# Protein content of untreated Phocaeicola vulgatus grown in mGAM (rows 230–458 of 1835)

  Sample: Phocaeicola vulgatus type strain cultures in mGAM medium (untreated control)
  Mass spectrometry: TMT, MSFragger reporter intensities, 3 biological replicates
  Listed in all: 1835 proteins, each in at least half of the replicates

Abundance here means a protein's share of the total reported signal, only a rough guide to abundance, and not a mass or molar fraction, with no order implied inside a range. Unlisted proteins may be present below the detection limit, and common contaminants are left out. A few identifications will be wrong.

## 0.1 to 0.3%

| gene name | protein |
| --- | --- |
| BVU_2367 | Putative rubrerythrin |
| BVU_2379 | Saccharopine dehydrogenase family protein |
| BVU_2432 | Putative outer membrane protein, probably involved in nutrient binding |
| BVU_2750 | TonB-dependent receptor plug domain-containing protein |
| BVU_3817 | DUF5606 domain-containing protein |
| frr | Ribosome-recycling factor |
| gltX | Glutamate--tRNA ligase |
| leuS | Leucine--tRNA ligase |
| purT | Formate-dependent phosphoribosylglycinamide formyltransferase |

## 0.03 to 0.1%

| gene | name |
| --- | --- |
| acpP | Acyl carrier protein |
| argS | Arginine--tRNA ligase |
| atpD | ATP synthase subunit beta |
| BVU_0075 | dTDP-4-dehydrorhamnose reductase |
| BVU_0082 | Putative secreted protein |
| BVU_0099 | Acyl-[acyl-carrier-protein]--UDP-N-acetylglucosamine O-acyltransferase |
| BVU_0105 | Glycosyl hydrolase family 109 protein 4 |
| BVU_0195 | Membrane fusion efflux protein |
| BVU_0243 | AcrB/AcrD family multidrug resistance protein |
| BVU_0251 | Glutamate dehydrogenase |
| BVU_0265 | TonB |
| BVU_0269 | branched-chain-amino-acid transaminase |
| BVU_0325 | Electron transfer flavoprotein beta-subunit |
| BVU_0326 | Electron transfer flavoprotein alpha-subunit |
| BVU_0331 | Putative DNA mismatch repair protein |
| BVU_0347 | Putative hydrogenase |
| BVU_0377 | Peptidyl-prolyl cis-trans isomerase |
| BVU_0395 | DUF1566 domain-containing protein |
| BVU_0425 | Peptidyl-prolyl cis-trans isomerase |
| BVU_0505 | Putative outer membrane protein, probably involved in nutrient binding |
| BVU_0535 | Glycoside hydrolase family 29, candidate alpha-L-fucosidase |
| BVU_0560 | SusD/RagB family nutrient-binding outer membrane lipoprotein |
| BVU_0562 | SusD/RagB family nutrient-binding outer membrane lipoprotein |
| BVU_0569 | SusD/RagB family nutrient-binding outer membrane lipoprotein |
| BVU_0607 | Beta-galactosidase |
| BVU_0612 | Glycosidase |
| BVU_0619 | Putative outer membrane protein, probably involved in nutrient binding |
| BVU_0624 | Glycoside hydrolase family 92 |
| BVU_0835 | Carboxy-terminal processing protease |
| BVU_0865 | DUF6242 domain-containing protein |
| BVU_0868 | Putative outer membrane protein |
| BVU_0960 | Putative outer membrane protein, probably involved in nutrient binding |
| BVU_0982 | NAD dependent nucleotide-diphosphate-sugar epimerase |
| BVU_1084 | Collagenase |
| BVU_1093 | Putative N6-adenine-specific DNA methylase |
| BVU_1094 | Dipeptidyl peptidase IV |
| BVU_1113 | L-aspartate oxidase |
| BVU_1137 | Rubrerythrin |
| BVU_1154 | Tricorn protease homolog |
| BVU_1163 | Putative coenzyme A transferase |
| BVU_1192 | Tricorn protease homolog |
| BVU_1209 | deoxyribose-phosphate aldolase |
| BVU_1293 | ATP-dependent RNA helicase |
| BVU_1302 | P-type Ca(2+) transporter |
| BVU_1329 | Transcriptional regulator |
| BVU_1333 | Tetratricopeptide repeat protein |
| BVU_1358 | ABC transporter ATP-binding protein |
| BVU_1387 | 4-alpha-glucanotransferase |
| BVU_1410 | TPR domain protein |
| BVU_1427 | Peptidyl-prolyl cis-trans isomerase |
| BVU_1626 | Adenylosuccinate lyase |
| BVU_1662 | 2,6-beta-D-fructofuranosidase |
| BVU_1688 | Outer membrane protein beta-barrel domain-containing protein |
| BVU_1693 | Bifunctional purine biosynthesis protein, putative 5-aminoimidazole-4-carboxamide ribonucleotide transformylase/IMP cyclohydrolase |
| BVU_1703 | Mannose-6-phosphate isomerase |
| BVU_1828 | PSP1 C-terminal domain-containing protein |
| BVU_1838 | Smc-like chromosome partition protein |
| BVU_1840 | Putative outer membrane protein, probably involved in nutrient binding |
| BVU_1841 | Putative outer membrane protein, probably involved in nutrient binding |
| BVU_1852 | Putative outer membrane protein, probably involved in nutrient binding |
| BVU_1906 | Uncharacterized protein |
| BVU_1927 | Aminoacyl-histidine dipeptidase |
| BVU_1945 | Biopolymer transporter ExbD |
| BVU_1993 | Flavoprotein |
| BVU_2020 | Putative outer membrane protein, probably involved in nutrient binding |
| BVU_2050 | Putative aspartokinase I-homoserine dehydrogenase |
| BVU_2061 | Putative phospho-2-dehydro-3-deoxyheptonate aldolase |
| BVU_2066 | Putative aminotransferase |
| BVU_2072 | Aminopeptidase |
| BVU_2188 | Lipoprotein |
| BVU_2198 | DUF4091 domain-containing protein |
| BVU_2252 | Dipeptidyl-peptidase |
| BVU_2260 | Outer membrane protein beta-barrel domain-containing protein |
| BVU_2370 | OmpH family outer membrane protein |
| BVU_2372 | Aminoacyl-histidine dipeptidase |
| BVU_2375 | nicotinate-nucleotide diphosphorylase (carboxylating) |
| BVU_2381 | DUF306 domain-containing protein |
| BVU_2431 | Putative outer membrane protein, probably involved in nutrient binding |
| BVU_2490 | LTD domain-containing protein |
| BVU_2492 | Lactoyl gluthatione lyase |
| BVU_2528 | Methionine synthase |
| BVU_2550 | Putative outer membrane protein, probably involved in nutrient binding |
| BVU_2551 | Putative outer membrane protein, probably involved in nutrient binding |
| BVU_2552 | Peptidyl-prolyl cis-trans isomerase |
| BVU_2558 | Acetohydroxy-acid isomeroreductase |
| BVU_2564 | Putative outer membrane protein |
| BVU_2597 | Glycosyltransferase family 2 |
| BVU_2619 | Uncharacterized protein |
| BVU_2693 | Putative outer membrane protein, probably involved in nutrient binding |
| BVU_2737 | Serine protease |
| BVU_2738 | RNA polymerase sigma factor rpoD |
| BVU_2751 | DUF5017 domain-containing protein |
| BVU_2762 | DUF4301 domain-containing protein |
| BVU_2776 | Glycoside hydrolase family 57, candidate alpha-glycosidase |
| BVU_2889 | Tetratricopeptide repeat family protein |
| BVU_2890 | tRNA/rRNA methyltransferase |
| BVU_2893 | DNA Pol III epsilon chain |
| BVU_2894 | Beta sliding clamp |
| BVU_2896 | DUF4270 domain-containing protein |
| BVU_2897 | Glycosyltransferase family 5 |
| BVU_2934 | Endoribonuclease L-PSP, putative |
| BVU_2939 | Putative ATP-binding component of ABC transporter |
| BVU_3027 | Putative long-chain-fatty-acid-CoA ligase |
| BVU_3034 | Glycoside hydrolase family 13, candidate pullulanase |
| BVU_3041 | Outer membrane lipoprotein BamD-like domain-containing protein |
| BVU_3055 | 2-dehydro-3-deoxygluconokinase |
| BVU_3108 | TonB-dependent receptor |
| BVU_3110 | Putative iron transport-related exported protein |
| BVU_3224 | Agmatine deiminase |
| BVU_3242 | D-3-phosphoglycerate dehydrogenase |
| BVU_3246 | Putative RNA-binding protein |
| BVU_3299 | Negative regulator of genetic competence |
| BVU_3322 | 1,4-alpha-glucan branching enzyme |
| BVU_3343 | Outer membrane protein, OmpA family |
| BVU_3355 | Prolyl oligopeptidase family protein |
| BVU_3357 | RNA methyltransferase |
| BVU_3469 | Probable transcriptional regulatory protein BVU_3469 |
| BVU_3539 | Superoxide dismutase |
| BVU_3564 | V-type ATP synthase subunit B |
| BVU_3567 | V-type ATP synthase subunit E |
| BVU_3623 | PUA domain-containing protein |
| BVU_3628 | Thioredoxin reductase |
| BVU_3638 | serine--tRNA ligase |
| BVU_3640 | Putative NADPH-dependent glutamate synthase |
| BVU_3649 | Purine nucleoside phosphorylase II |
| BVU_3782 | Acriflavine resistance protein A |
| BVU_3783 | Putative aminoglycoside efflux pump |
| BVU_3814 | L-selectin |
| BVU_3820 | Preprotein translocase subunit YajC |
| BVU_3821 | Putative N utilization substance protein |
| BVU_3822 | DUF3276 family protein |
| BVU_3830 | Amidophosphoribosyltransferase |
| BVU_3856 | Aspartokinase |
| BVU_3861 | ABM domain-containing protein |
| BVU_3865 | Aspartate aminotransferase |
| BVU_3899 | Transglutaminase-like domain-containing protein |
| BVU_3941 | glutamine--tRNA ligase |
| BVU_3949 | Glucose-1-phosphate thymidylyltransferase |
| BVU_3951 | Polysaccharide chain length determinant N-terminal domain-containing protein |
| BVU_3952 | Polysialic acid transport protein kpsD |
| BVU_3989 | Malonyl CoA-acyl carrier protein transacylase |
| BVU_3991 | Glycoside hydrolase family 13, candidate alpha-glycosidase |
| BVU_4051 | Family 10 glycosylhydrolase |
| BVU_4052 | Glycoside hydrolase family 29 |
| BVU_4071 | Tricorn protease homolog |
| BVU_4118 | Renin-binding protein-related protein |
| BVU_4124 | Putative lipoprotein |
| BVU_4126 | Putative outer membrane protein |
| BVU_4133 | N-acetylglucosamine-6-phosphate deacetylase |
| BVU_4135 | Glycoside hydrolase family 92 |
| BVU_4143 | Glycoside hydrolase family 33, candidate sialidase |
| BVU_4145 | Putative outer membrane protein, probably involved in nutrient binding |
| BVU_4189 | TonB-dependent outer membrane receptor |
| clpB | Chaperone protein ClpB |
| clpP | ATP-dependent Clp protease proteolytic subunit |
| clpX | ATP-dependent Clp protease ATP-binding subunit ClpX |
| cysN | Sulfate adenylyltransferase subunit 1 |
| cysS | Cysteine--tRNA ligase |
| dapA | 4-hydroxy-tetrahydrodipicolinate synthase |
| ddl | D-alanine--D-alanine ligase |
| der | GTPase Der |
| eno | Enolase |
| era | GTPase Era |
| fbp | Fructose-1,6-bisphosphatase class 3 |
| fhs | Formate--tetrahydrofolate ligase |
| floA | Flotillin-like protein FloA |
| folD | Bifunctional protein FolD |
| ftsA | Cell division protein FtsA |
| ftsH | ATP-dependent zinc metalloprotease FtsH |
| ftsZ | Cell division protein FtsZ |
| fucI | L-fucose isomerase |
| greA | Transcription elongation factor GreA |
| groES | Co-chaperonin GroES |
| grpE | Protein GrpE |
| hflX | GTPase HflX |
| ilvD | Dihydroxy-acid dehydratase |
| infC | Translation initiation factor IF-3 |
| ispG | 4-hydroxy-3-methylbut-2-en-1-yl diphosphate synthase (flavodoxin) |
| kdsB | 3-deoxy-manno-octulosonate cytidylyltransferase |
| ligA | DNA ligase |
| lon | Lon protease |
| lysA | Diaminopimelate decarboxylase |
| map | Methionine aminopeptidase |
| metG | Methionine--tRNA ligase |
| metK | S-adenosylmethionine synthase |
| miaB | tRNA-2-methylthio-N(6)-dimethylallyladenosine synthase |
| mreB | Cell shape-determining protein MreB |
| murE | UDP-N-acetylmuramoyl-L-alanyl-D-glutamate--2,6-diaminopimelate ligase |
| mutS | DNA mismatch repair protein MutS |
| nadA | Quinolinate synthase |
| nuoC | NADH-quinone oxidoreductase subunit C/D |
| panB | 3-methyl-2-oxobutanoate hydroxymethyltransferase |
| pepT | Peptidase T |
| pfkA | ATP-dependent 6-phosphofructokinase |
| pheS | Phenylalanine--tRNA ligase alpha subunit |
| prfA | Peptide chain release factor 1 |
| prfB | Peptide chain release factor 2 |
| prfC | Peptide chain release factor 3 |
| pyrB | Aspartate carbamoyltransferase catalytic subunit |
| pyrD | Dihydroorotate dehydrogenase B (NAD(+)), catalytic subunit |
| pyrE | Orotate phosphoribosyltransferase |
| pyrF | Orotidine 5'-phosphate decarboxylase |
| pyrH | Uridylate kinase |
| pyrK | Dihydroorotate dehydrogenase B (NAD(+)), electron transfer subunit |
| queA | S-adenosylmethionine:tRNA ribosyltransferase-isomerase |
| recA | Protein RecA |
| rhaA | L-rhamnose isomerase |
| ribBA | Riboflavin biosynthesis protein RibBA |
| rnr | Ribonuclease R |
| rpmC | 50S ribosomal protein L29 |
| rpsN | Small ribosomal subunit protein uS14 |
| rpsO | Small ribosomal subunit protein uS15 |
| rpsT | Small ribosomal subunit protein bS20 |
| secY | Protein translocase subunit SecY |
| serC | Phosphoserine aminotransferase |
| speA | Biosynthetic arginine decarboxylase |
| thiG | Thiazole synthase |
| topA | DNA topoisomerase 1 |
| ychF | Ribosome-binding ATPase YchF |
| yidC | Membrane protein insertase YidC |